# Whole-cell proteome of Akkermansia muciniphila subsp. communis isolate Akk1813 grown on mucin [1-474 of 1423]

Akkermansia muciniphila is a mucin-degrading anaerobe of the human gut with an outer membrane whose lipid A can be modified with phosphoethanolamine. The isolate Akk1813 belongs to subspecies communis and fails to raise that modification as cultures enter stationary phase. Cells were grown in porcine gastric mucin medium and collected in early logarithmic and early stationary phase, and the two phases are pooled here.

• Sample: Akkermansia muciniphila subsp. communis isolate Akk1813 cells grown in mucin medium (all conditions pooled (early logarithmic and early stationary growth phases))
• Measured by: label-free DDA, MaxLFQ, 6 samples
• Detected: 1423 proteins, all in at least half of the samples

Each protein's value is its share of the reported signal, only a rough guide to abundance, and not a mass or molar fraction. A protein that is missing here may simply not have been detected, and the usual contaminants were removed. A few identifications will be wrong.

rank	gene	protein	amount (ppm)
1	tuf	Elongation factor Tu	41000
2	acpP	Acyl carrier protein	31000
3	groEL	Chaperonin GroEL	31000
4	Amuc_1417	Glyceraldehyde-3-phosphate dehydrogenase	23000
5	Amuc_2013	O-acetylhomoserine/O-acetylserine sulfhydrylase	19000
6	Amuc_1896	Histone family protein DNA-binding protein	15000
7	rplL	Large ribosomal subunit protein bL12	14000
8	rplJ	Large ribosomal subunit protein uL10	10000
9	Amuc_1902	NIF system FeS cluster assembly NifU N-terminal domain-containing protein	9800
10	pckG	Phosphoenolpyruvate carboxykinase	9400
11	groES	Co-chaperonin GroES	9300
12	rplC	Large ribosomal subunit protein uL3	8800
13	rplB	Large ribosomal subunit protein uL2	7900
14	rplO	Large ribosomal subunit protein uL15	7800
15	Amuc_0281	Histone family protein DNA-binding protein	7400
16	dnaK	Chaperone protein DnaK	7200
17	rpsM	Small ribosomal subunit protein uS13	6900
18	fusA	Elongation factor G	6800
19	rpsH	Small ribosomal subunit protein uS8	6300
20	Amuc_0362	Uncharacterized protein	6300
21	rplY	Large ribosomal subunit protein bL25	6100
22	rplM	Large ribosomal subunit protein uL13	6100
23	rplI	Large ribosomal subunit protein bL9	6000
24	rpsD	Small ribosomal subunit protein uS4	5900
25	Amuc_0247	30S ribosomal protein S1	5700
26	rpsE	Small ribosomal subunit protein uS5	5600
27	Amuc_2014	Cysteine synthase	5500
28	nagB	Glucosamine-6-phosphate deaminase	5500
29	rplF	Large ribosomal subunit protein uL6	5200
30	Amuc_1098	Type II and III secretion system protein	5200
31	rpsK	Small ribosomal subunit protein uS11	5100
32	rplS	Large ribosomal subunit protein bL19	5000
33	rpsS	Small ribosomal subunit protein uS19	4800
34	rplA	Large ribosomal subunit protein uL1	4700
35	rpmI	Large ribosomal subunit protein bL35	4600
36	tsf	Elongation factor Ts	4600
37	rplE	Large ribosomal subunit protein uL5	4500
38	rpsJ	Small ribosomal subunit protein uS10	4300
39	pgk	Phosphoglycerate kinase	4300
40	Amuc_1974	Pyruvate, phosphate dikinase	4300
41	Amuc_2136	Beta-hexosaminidase Amuc_2136	4300
42	Amuc_0999	Ribosome hibernation promoting factor	4200
43	rpsC	Small ribosomal subunit protein uS3	4200
44	Amuc_0590	ROK family protein	4200
45	mdh	Malate dehydrogenase	4200
46	Amuc_1430	50S ribosomal protein L31	4100
47	rpsB	Small ribosomal subunit protein uS2	4100
48	rpmB	Large ribosomal subunit protein bL28	4100
49	rplQ	Large ribosomal subunit protein bL17	4100
50	rplV	Large ribosomal subunit protein uL22	4100
51	rplR	Large ribosomal subunit protein uL18	4000
52	rpoA	DNA-directed RNA polymerase subunit alpha	3900
53	rpsL	Small ribosomal subunit protein uS12	3800
54	Amuc_0147	Thioredoxin domain	3800
55	rpsG	Small ribosomal subunit protein uS7	3700
56	Amuc_0721	Fructose-bisphosphate aldolase	3600
57	Amuc_0200	Methylmalonyl-CoA epimerase	3600
58	Amuc_0468	Transcriptional regulator, DeoR family	3500
59	Amuc_0394	Prepilin-type N-terminal cleavage/methylation domain-containing protein	3500
60	Amuc_0127	Transposase IS3/IS911 family protein	3500
61	Amuc_1903	GGGtGRT protein	3400
62	rpsI	Small ribosomal subunit protein uS9	3400
63	Amuc_1922	Putative ferredoxin	3400
64	Amuc_1190	enoyl-[acyl-carrier-protein] reductase	3300
65	Amuc_1301	cysteine synthase	3300
66	Amuc_1294	Sulfite reductase (NADPH)	3200
67	rplX	Large ribosomal subunit protein uL24	3100
68	rpsQ	Small ribosomal subunit protein uS17	3000
69	cysN	Sulfate adenylyltransferase subunit 1	3000
70	pnp	Polyribonucleotide nucleotidyltransferase	2900
71	rpsN	Small ribosomal subunit protein uS14	2900
72	sucC	Succinate--CoA ligase [ADP-forming] subunit beta	2900
73	purC	Phosphoribosylaminoimidazole-succinocarboxamide synthase	2900
74	rpsT	Small ribosomal subunit protein bS20	2800
75	rplK	Large ribosomal subunit protein uL11	2800
76	ilvC	Ketol-acid reductoisomerase (NADP(+))	2800
77	Amuc_0866	Mucin-associated surface protein (MASP)	2800
78	Amuc_1321	Alkyl hydroperoxide reductase/ Thiol specific antioxidant/ Mal allergen	2800
79	frr	Ribosome-recycling factor	2800
80	Amuc_1983	methylmalonyl-CoA mutase	2700
81	Amuc_0372	Glutamate decarboxylase	2700
82	rpsU	Small ribosomal subunit protein bS21	2700
83	Amuc_0799	Pyruvate flavodoxin/ferredoxin oxidoreductase domain protein	2700
84	Amuc_0235	Alpha-glucan phosphorylase	2600
85	Amuc_0985	succinate dehydrogenase	2600
86	tig	Trigger factor	2600
87	Amuc_1984	methylmalonyl-CoA mutase	2600
88	rplN	Large ribosomal subunit protein uL14	2600
89	rpsP	Small ribosomal subunit protein bS16	2500
90	rpmC	Large ribosomal subunit protein uL29	2500
91	Amuc_0948	N-acetylglucosamine-6-phosphate deacetylase	2500
92	rplD	Large ribosomal subunit protein uL4	2500
93	cysD	Sulfate adenylyltransferase subunit 2	2500
94	glyA	Serine hydroxymethyltransferase	2400
95	purH	Bifunctional purine biosynthesis protein PurH	2400
96	Amuc_1327	3-oxoacyl-[acyl-carrier-protein] synthase 2	2300
97	Amuc_1588	YlbF family regulator	2300
98	Amuc_1100	Uncharacterized protein	2300
99	Amuc_1656	Uncharacterized protein	2300
100	Amuc_1454	Polymer-forming cytoskeletal protein	2200
101	Amuc_0535	Phosphoribosylformylglycinamidine synthase	2200
102	Amuc_1592	Superoxide dismutase	2200
103	argG	Argininosuccinate synthase	2200
104	Amuc_0405	Outer membrane chaperone Skp (OmpH)	2200
105	Amuc_0548	MotA/TolQ/ExbB proton channel	2100
106	Amuc_0017	Glycosyl hydrolase family 109 protein 1	2100
107	Amuc_1072	UDP-galactopyranose mutase	2100
108	rpoB	DNA-directed RNA polymerase subunit beta	2100
109	plsX	Phosphate acyltransferase	2000
110	Amuc_0096	Transcriptional regulator, TraR/DksA family	2000
111	Amuc_0984	4Fe-4S ferredoxin iron-sulfur binding domain protein	2000
112	Amuc_0094	Small ribosomal subunit protein bS18	2000
113	Amuc_0201	Carboxyl transferase	2000
114	prs	Ribose-phosphate pyrophosphokinase	2000
115	kbl	2-amino-3-ketobutyrate coenzyme A ligase	2000
116	Amuc_1500	Polysaccharide deacetylase	1900
117	thiE	Thiamine-phosphate synthase	1900
118	Amuc_0576	Peptidase M16 domain protein	1900
119	carB	Carbamoyl phosphate synthase large chain	1900
120	rpoC	DNA-directed RNA polymerase subunit beta'	1900
121	Amuc_0030	Aminoglycoside phosphotransferase domain-containing protein	1800
122	Amuc_2051	Glutamate dehydrogenase	1800
123	rplP	Large ribosomal subunit protein uL16	1800
124	guaB	Inosine-5'-monophosphate dehydrogenase	1700
125	Amuc_0029	NAD-dependent epimerase/dehydratase	1700
126	Amuc_1705	Endoribonuclease L-PSP	1700
127	Amuc_0745	Prepilin-type N-terminal cleavage/methylation domain-containing protein	1700
128	Amuc_1317	Polymer-forming cytoskeletal protein	1600
129	rplW	Large ribosomal subunit protein uL23	1600
130	sucD	Succinate--CoA ligase	1600
131	Amuc_1229	Uncharacterized protein	1600
132	Amuc_0031	Nucleotidyl transferase domain-containing protein	1600
133	gpmI	2,3-bisphosphoglycerate-independent phosphoglycerate mutase	1500
134	lpxC	Multifunctional fusion protein	1500
135	rpsO	Small ribosomal subunit protein uS15	1500
136	Amuc_1642	Enoyl-[acyl-carrier-protein] reductase	1500
137	Amuc_1584	Type II secretion system protein	1500
138	Amuc_0738	GMP synthase (glutamine-hydrolyzing)	1500
139	Amuc_1230	Chromosome partition protein Smc	1500
140	Amuc_0904	Aconitate hydratase	1500
141	Amuc_1580	nucleoside-diphosphate kinase	1500
142	tdh	L-threonine 3-dehydrogenase	1500
143	Amuc_0581	Meso-diaminopimelate D-dehydrogenase	1500
144	Amuc_0155	Phosphoglucomutase/phosphomannomutase alpha/beta/alpha domain I	1500
145	Amuc_0867	Peptidase M42 family protein	1400
146	hisG	ATP phosphoribosyltransferase	1400
147	tpiA	Triosephosphate isomerase	1400
148	Amuc_1543	Formate acetyltransferase	1400
149	clpB	Chaperone protein ClpB	1400
150	nusG	Transcription termination/antitermination protein NusG	1400
151	Amuc_0457	Phosphoribosylformylglycinamidine cyclo-ligase	1400
152	Amuc_0543	Tetratricopeptide repeat protein	1400
153	Amuc_1101	Cell division protein FtsA	1400
154	Amuc_0487	FeS assembly ATPase SufC	1400
155	Amuc_1970	Vitamin B12-dependent ribonucleotide reductase	1300
156	rpsF	Small ribosomal subunit protein bS6	1300
157	Amuc_2144	Fumarate hydratase class I	1300
158	Amuc_1297	Putative substrate-binding protein of aliphatic sulfonate ABC transporter	1300
159	nusA	Transcription termination/antitermination protein NusA	1300
160	fabH	Beta-ketoacyl-[acyl-carrier-protein] synthase III	1300
161	Amuc_1774	glycine--tRNA ligase	1300
162	Amuc_1125	UDP-glucose 4-epimerase	1300
163	Amuc_0705	D-3-phosphoglycerate dehydrogenase	1300
164	Amuc_0544	Tetratricopeptide TPR_2 repeat protein	1200
165	Amuc_0206	Succinate CoA transferase	1200
166	Amuc_1577	DNA-directed RNA polymerase, omega subunit	1200
167	Amuc_0809	Acetolactate synthase small subunit	1200
168	Amuc_1781	ATPase associated with various cellular activities AAA_3	1200
169	floA	Flotillin-like protein FloA	1200
170	Amuc_0946	DJ-1 family protein	1200
171	Amuc_1099	Uncharacterized protein	1200
172	fucI	L-fucose isomerase	1200
173	aspS	Aspartate--tRNA(Asp/Asn) ligase	1200
174	Amuc_0360	Lipoprotein	1200
175	Amuc_0691	Thioredoxin	1200
176	Amuc_1611	Ferredoxin	1100
177	rplU	Large ribosomal subunit protein bL21	1100
178	Amuc_0703	Alanine--glyoxylate transaminase	1100
179	Amuc_1613	NADH dehydrogenase (Ubiquinone) 24 kDa subunit	1100
180	Amuc_1269	Thioredoxin reductase	1100
181	rpmG	Large ribosomal subunit protein bL33	1100
182	rpmA	Large ribosomal subunit protein bL27	1100
183	Amuc_2116	Alcohol dehydrogenase zinc-binding domain protein	1100
184	Amuc_1053	Outer membrane protein assembly factor BamA	1100
185	Amuc_1246	PA14 domain-containing protein	1100
186	secA	Protein translocase subunit SecA	1100
187	Amuc_0174	Uncharacterized protein	1100
188	nuoD	NADH-quinone oxidoreductase subunit D	1100
189	Amuc_2055	Rubrerythrin diiron-binding domain-containing protein	1100
190	Amuc_2041	Efflux transporter, RND family, MFP subunit	1100
191	lysS	Lysine--tRNA ligase	1100
192	purL	Phosphoribosylformylglycinamidine synthase subunit PurL	1100
193	thiM	Hydroxyethylthiazole kinase	1100
194	Amuc_1589	Aminotransferase	1100
195	Amuc_1585	Type II secretion system protein E	1100
196	gcvT	Aminomethyltransferase	1100
197	atpD	ATP synthase subunit beta	1100
198	pyrG	CTP synthase	1000
199	thrS	Threonine--tRNA ligase	1000
200	Amuc_0631	assimilatory sulfite reductase (NADPH)	1000
201	Amuc_1507	Malonyl CoA-acyl carrier protein transacylase	1000
202	Amuc_0730	ATP-grasp domain-containing protein	1000
203	Amuc_0790	O-acetylhomoserine/O-acetylserine sulfhydrylase	1000
204	Amuc_1102	Uncharacterized protein	1000
205	Amuc_0162	DUF883 domain-containing protein	1000
206	gcvH	Glycine cleavage system H protein	1000
207	Amuc_0148	Saccharopine dehydrogenase	990
208	Amuc_2034	Methylmalonyl-CoA carboxytransferase	970
209	adk	Adenylate kinase	970
210	Amuc_1213	Uncharacterized protein	960
211	leuC	3-isopropylmalate dehydratase large subunit	960
212	Amuc_0816	Beta sliding clamp	960
213	Amuc_1946	Dihydrodipicolinate synthetase	950
214	cysH	Adenosine 5'-phosphosulfate reductase	950
215	asd	Aspartate-semialdehyde dehydrogenase	940
216	Amuc_0994	3-oxoacyl-[acyl-carrier-protein] reductase	930
217	Amuc_1650	Acetolactate synthase	920
218	ilvE	Branched-chain-amino-acid aminotransferase	920
219	Amuc_1863	Single-stranded DNA-binding protein	910
220	glnS	Glutamine--tRNA ligase	900
221	Amuc_2103	Methionine--tRNA ligase	900
222	efp	Elongation factor P	890
223	Amuc_1965	Aspartokinase	890
224	Amuc_1612	NADH dehydrogenase (Quinone)	880
225	Amuc_0533	Uncharacterized protein	880
226	Amuc_0452	RNA helicase	880
227	Amuc_1995	Tryptophanase	870
228	Amuc_0204	Sodium ion-translocating decarboxylase, beta subunit	870
229	Amuc_0969	Galactokinase	870
230	Amuc_1911	Iron-containing alcohol dehydrogenase	860
231	Amuc_0290	Glycoside hydrolase family 2 sugar binding	860
232	Amuc_0744	Phospho-2-dehydro-3-deoxyheptonate aldolase	860
233	proS	Proline--tRNA ligase	860
234	Amuc_1599	Uncharacterized protein	850
235	infC	Translation initiation factor IF-3	840
236	Amuc_0210	6-phosphofructokinase	840
237	Amuc_0530	Transketolase	840
238	Amuc_0172	Verru_Chthon cassette protein A	840
239	Amuc_1704	Uncharacterized protein	830
240	Amuc_2106	Malate dehydrogenase (Oxaloacetate-decarboxylating) (NADP(+))	830
241	htpG	Chaperone protein HtpG	830
242	Amuc_0059	ATPase AAA-2 domain protein	820
243	dapA	4-hydroxy-tetrahydrodipicolinate synthase	820
244	Amuc_0824	beta-galactosidase	820
245	Amuc_1264	Polyprenyl synthetase	820
246	rpmJ	Large ribosomal subunit protein bL36	820
247	dapB	4-hydroxy-tetrahydrodipicolinate reductase	810
248	recA	Protein RecA	810
249	fhs	Formate--tetrahydrofolate ligase	810
250	Amuc_0126	Uncharacterized protein	800
251	Amuc_0670	Trypsin-like protein serine protease typically periplasmic contain C-terminal PDZ domain-like protein	800
252	Amuc_0886	Transketolase central region	800
253	Amuc_1309	Aldose 1-epimerase	800
254	Amuc_1080	RNA methyltransferase, TrmH family, group 3	800
255	Amuc_0967	RNP-1 like RNA-binding protein	790
256	mreB	Cell shape-determining protein MreB	780
257	Amuc_1829	Class II aldolase/adducin family protein	780
258	secD	Multifunctional fusion protein	780
259	gatA	Glutamyl-tRNA(Gln) amidotransferase subunit A	760
260	pheS	Phenylalanine--tRNA ligase alpha subunit	760
261	ahcY	Adenosylhomocysteinase	750
262	pheT	Phenylalanine--tRNA ligase beta subunit	750
263	Amuc_0872	Acetylornithine and succinylornithine aminotransferase	750
264	Amuc_0970	SSS sodium solute transporter superfamily	750
265	infB	Translation initiation factor IF-2	750
266	argB	Acetylglutamate kinase	750
267	Amuc_1008	Glycoside hydrolase family 31	740
268	eno	Enolase	740
269	Amuc_1056	Ancillary SecYEG translocon subunit/Cell division coordinator CpoB TPR domain-containing protein	740
270	Amuc_1443	Tetratricopeptide repeat protein	740
271	serS	Serine--tRNA ligase	730
272	Amuc_0211	Uracil-DNA glycosylase superfamily	730
273	Amuc_1272	HEAT repeat domain-containing protein	730
274	Amuc_0166	Twitching motility protein	730
275	Amuc_1282	Peptidyl-prolyl cis-trans isomerase	730
276	Amuc_0513	Uncharacterized protein	720
277	Amuc_1652	Phosphatidylserine decarboxylase-related	720
278	leuA	2-isopropylmalate synthase	720
279	Amuc_1686	Beta-galactosidase	720
280	leuS	Leucine--tRNA ligase	720
281	gmd	GDP-mannose 4,6-dehydratase	720
282	Amuc_0203	Biotin/lipoyl attachment domain-containing protein	710
283	pfkA	ATP-dependent 6-phosphofructokinase	710
284	Amuc_1538	OsmC family protein	710
285	Amuc_2166	Oxidoreductase domain protein	710
286	Amuc_0392	Coagulation factor 5/8 type domain protein	700
287	purA	Adenylosuccinate synthetase	700
288	Amuc_1841	Thioredoxin domain	700
289	atpA	ATP synthase subunit alpha	700
290	Amuc_1026	Peptidyl-prolyl cis-trans isomerase	690
291	Amuc_1941	Adenylosuccinate lyase	690
292	ileS	Isoleucine--tRNA ligase	680
293	Amuc_2042	Transporter, hydrophobe/amphiphile efflux-1 (HAE1) family	680
294	ribBA	Riboflavin biosynthesis protein RibBA	670
295	Amuc_0458	Glutamine amidotransferase class-II	670
296	Amuc_1323	AsmA-like C-terminal domain-containing protein	660
297	folD	Bifunctional protein FolD	660
298	nuoI	NADH-quinone oxidoreductase subunit I	660
299	Amuc_0165	Twitching motility protein	660
300	Amuc_2107	PDZ domain-containing protein	660
301	gcvP	Glycine dehydrogenase (decarboxylating)	650
302	trpD	Anthranilate phosphoribosyltransferase	650
303	bipA	Large ribosomal subunit assembly factor BipA	650
304	Amuc_0531	GreA/GreB family elongation factor	650
305	Amuc_1868	Glycoside hydrolase family 57	640
306	Amuc_1091	Cytochrome-c peroxidase	640
307	Amuc_1258	Glutamine synthetase catalytic region	640
308	Amuc_1424	Major facilitator superfamily MFS_1	640
309	Amuc_0459	RNA polymerase, sigma-24 subunit, ECF subfamily	640
310	Amuc_1769	Non-specific serine/threonine protein kinase	640
311	Amuc_0111	Dihydroorotase, multifunctional complex type	640
312	Amuc_0342	OsmC family protein	630
313	hisI	Phosphoribosyl-AMP cyclohydrolase	630
314	Amuc_0700	Lipoprotein	630
315	Amuc_0694	HlyD family efflux transporter periplasmic adaptor subunit	620
316	pgi	Glucose-6-phosphate isomerase	620
317	metK	S-adenosylmethionine synthase	620
318	Amuc_1770	Transcriptional regulator, AsnC family	620
319	Amuc_0052	Hyalurononglucosaminidase	610
320	argS	Arginine--tRNA ligase	610
321	Amuc_0563	Prepilin-type N-terminal cleavage/methylation domain-containing protein	610
322	Amuc_0612	DNA polymerase III delta' subunit	600
323	Amuc_1025	Disulfide bond chaperones of the HSP33 family-like protein	600
324	ispG	4-hydroxy-3-methylbut-2-en-1-yl diphosphate synthase (flavodoxin)	590
325	Amuc_0541	Ribonuclease G	590
326	Amuc_2137	Nitroreductase	590
327	Amuc_2070	Catalase	580
328	Amuc_2134	DUF4870 domain-containing protein	580
329	Amuc_0676	3-deoxy-8-phosphooctulonate synthase	580
330	Amuc_1523	Prepilin-type N-terminal cleavage/methylation domain-containing protein	580
331	Amuc_1631	Carboxyl-terminal protease	580
332	Amuc_1759	Peptidase M20	570
333	Amuc_0260	Redoxin domain protein	570
334	pyrH	Uridylate kinase	570
335	Amuc_0857	Response regulator receiver protein	570
336	Amuc_1120	Glycosyl hydrolase	570
337	rplT	Large ribosomal subunit protein bL20	570
338	Amuc_1776	TPR repeat-containing protein	570
339	Amuc_2057	Thioredoxin domain-containing protein	570
340	Amuc_1714	Histidinol dehydrogenase	570
341	Amuc_0419	General substrate transporter	570
342	Amuc_0523	KpsF/GutQ family protein	560
343	valS	Valine--tRNA ligase	560
344	Amuc_1525	Prepilin-type N-terminal cleavage/methylation domain-containing protein	560
345	dnaJ	Chaperone protein DnaJ	560
346	Amuc_0025	Tetratricopeptide TPR_2 repeat protein	560
347	ffh	Signal recognition particle protein	560
348	Amuc_1880	Isocitrate dehydrogenase	560
349	trpS	Tryptophan--tRNA ligase	550
350	Amuc_0682	OmpA/MotB domain protein	550
351	ftsH	ATP-dependent zinc metalloprotease FtsH	550
352	ilvD	Dihydroxy-acid dehydratase	550
353	Amuc_2119	ATPase associated with various cellular activities AAA_3	550
354	alaS	Alanine--tRNA ligase	550
355	Amuc_1869	starch synthase	540
356	Amuc_1816	Enolase C-terminal domain-containing protein	540
357	Amuc_0097	ROK family protein	540
358	clpP	ATP-dependent Clp protease proteolytic subunit	530
359	Amuc_0057	UvrB/UvrC protein	530
360	rph	Ribonuclease PH	520
361	thiC	Phosphomethylpyrimidine synthase	520
362	Amuc_2077	Polysaccharide export protein	520
363	gltX	Glutamate--tRNA ligase	520
364	Amuc_1741	UTP--glucose-1-phosphate uridylyltransferase	520
365	Amuc_0667	3-isopropylmalate dehydratase	520
366	ychF	Ribosome-binding ATPase YchF	520
367	Amuc_0965	Tetratricopeptide repeat protein	520
368	sigA	RNA polymerase sigma factor SigA	510
369	Amuc_1569	DUF5666 domain-containing protein	510
370	Amuc_1467	DOMON-like domain-containing protein	510
371	Amuc_1514	Peptidase M60 domain-containing protein	500
372	Amuc_0133	ParB-like partition protein	500
373	Amuc_1196	DUF302 domain-containing protein	500
374	Amuc_0338	Uncharacterized protein	500
375	Amuc_1192	mannose-1-phosphate guanylyltransferase	500
376	glsA	Glutaminase	500
377	Amuc_0242	Pseudouridine synthase	500
378	Amuc_1586	Type II secretion system protein E	500
379	Amuc_2072	Rubrerythrin	500
380	Amuc_0451	Sulfatase	490
381	Amuc_1127	Uncharacterized protein	490
382	Amuc_0431	Pyruvate kinase	490
383	Amuc_0547	Biopolymer transporter ExbD	490
384	arcB	Ornithine carbamoyltransferase	490
385	pyrE	Orotate phosphoribosyltransferase	490
386	Amuc_0709	Probable transcriptional regulatory protein Amuc_0709	480
387	Amuc_1413	Capsular exopolysaccharide family	480
388	Amuc_0625	exo-alpha-sialidase	480
389	Amuc_0537	Peptidase M42 family protein	480
390	Amuc_0627	Peptidase M60 domain-containing protein	480
391	Amuc_0522	UBA/THIF-type NAD/FAD binding protein	480
392	Amuc_0237	Arsenate reductase and related	480
393	purN	Phosphoribosylglycinamide formyltransferase	470
394	Amuc_1717	Uncharacterized protein	470
395	Amuc_0704	DUF1015 domain-containing protein	460
396	Amuc_0275	Sec translocon accessory complex subunit YajC	460
397	Amuc_0669	2-alkenal reductase	460
398	Amuc_0026	Glycosyl hydrolase family 98 putative carbohydrate-binding module domain-containing protein	460
399	Amuc_0610	Tetratricopeptide TPR_2 repeat protein	460
400	Amuc_0681	UDP-N-acetylmuramate	460
401	Amuc_1398	Hydrogenase accessory protein HypB	460
402	yidC	Membrane protein insertase YidC	460
403	rpmF	Large ribosomal subunit protein bL32	450
404	argC	N-acetyl-gamma-glutamyl-phosphate reductase	450
405	Amuc_0724	Glucan endo-1,3-beta-D-glucosidase	450
406	Amuc_0947	Biotin/lipoyl attachment domain-containing protein	450
407	Amuc_0462	Type II toxin-antitoxin system RelE/ParE family toxin	450
408	Amuc_0729	Aminoglycoside phosphotransferase	450
409	Amuc_1432	Putative lipoprotein	450
410	Amuc_0326	DUF3883 domain-containing protein	450
411	leuB	3-isopropylmalate dehydrogenase	440
412	Amuc_1565	Alpha-2-macroglobulin domain protein	440
413	Amuc_1310	17 kDa surface antigen	440
414	Amuc_1397	Histidine--tRNA ligase	440
415	grpE	Protein GrpE	440
416	Amuc_0243	Small basic protein	440
417	rsmH	Ribosomal RNA small subunit methyltransferase H	430
418	Amuc_2038	PUR-alpha/beta/gamma DNA/RNA-binding	430
419	purD	Phosphoribosylamine--glycine ligase	430
420	Amuc_1263	Probable nicotinate-nucleotide pyrophosphorylase [carboxylating]	430
421	Amuc_1591	Cytidyltransferase-related domain protein	430
422	hisC	Histidinol-phosphate aminotransferase	430
423	aroB	3-dehydroquinate synthase	430
424	Amuc_0578	Band 7 protein	420
425	lpxA	Acyl-[acyl-carrier-protein]--UDP-N-acetylglucosamine O-acyltransferase	420
426	trpB	Tryptophan synthase beta chain	420
427	Amuc_0865	Rubrerythrin	420
428	Amuc_1531	Anthranilate synthase	410
429	lpxD	UDP-3-O-acylglucosamine N-acyltransferase	410
430	Amuc_0525	Cycloartenol synthase-like protein	410
431	Amuc_1122	Sulfate transporter/antisigma-factor antagonist STAS	410
432	Amuc_0536	Uncharacterized protein	410
433	Amuc_0898	DNA topoisomerase	410
434	map	Methionine aminopeptidase	410
435	lysA	Diaminopimelate decarboxylase	410
436	Amuc_1524	Prepilin-type N-terminal cleavage/methylation domain-containing protein	410
437	Amuc_0336	TonB-dependent receptor	410
438	gyrB	DNA gyrase subunit B	400
439	Amuc_0769	Transglutaminase-like domain-containing protein	400
440	Amuc_0356	Lipoprotein	400
441	nusB	Transcription antitermination protein NusB	400
442	tatA	Sec-independent protein translocase protein TatA	400
443	Amuc_1278	Sodium/hydrogen exchanger	400
444	nuoC	NADH-quinone oxidoreductase subunit C	400
445	Amuc_0316	TPR repeat-containing protein	400
446	gatB	Aspartyl/glutamyl-tRNA(Asn/Gln) amidotransferase subunit B	390
447	Amuc_1185	LL-diaminopimelate aminotransferase	390
448	Amuc_0693	MnmC-like methyltransferase domain-containing protein	390
449	prfA	Peptide chain release factor 1	390
450	Amuc_1435	UDP-glucose 6-dehydrogenase	390
451	Amuc_0246	Transcriptional regulator MntR	390
452	Amuc_1603	DUF3472 domain-containing protein	390
453	Amuc_0574	Uncharacterized protein	390
454	Amuc_1947	N-acylglucosamine 2-epimerase	390
455	Amuc_1240	Tetratricopeptide TPR_2 repeat protein	390
456	Amuc_1428	Phosphate acetyltransferase	390
457	clpX	ATP-dependent Clp protease ATP-binding subunit ClpX	390
458	ddl	D-alanine--D-alanine ligase	390
459	hldD	ADP-L-glycero-D-manno-heptose-6-epimerase	380
460	Amuc_1767	Secreted protein	380
461	Amuc_0229	HEAT repeat domain-containing protein	380
462	Amuc_0455	Lipolytic protein G-D-S-L family	380
463	Amuc_0121	Sulfatase	380
464	Amuc_2167	oligopeptidase A	380
465	Amuc_0476	Uncharacterized protein	370
466	prfB	Peptide chain release factor 2	370
467	Amuc_0005	DUF7088 domain-containing protein	370
468	Amuc_1225	inorganic diphosphatase	370
469	carA	Carbamoyl phosphate synthase small chain	370
470	Amuc_1621	4-alpha-glucanotransferase	370
471	def	Peptide deformylase	370
472	Amuc_0585	threonine ammonia-lyase	370
473	Amuc_1624	NfeD-like C-terminal domain-containing protein	360
474	Amuc_1844	PDZ/DHR/GLGF domain protein	360

Elongation factor Tu, acyl carrier protein, the GroEL/GroES chaperonin and ribosomal proteins lead the list, with DnaK also prominent. Ribosome hibernation promoting factor ranks among the top fifty, which fits the stationary-phase cells in the pool. Proteins are labelled with the type strain's locus tags.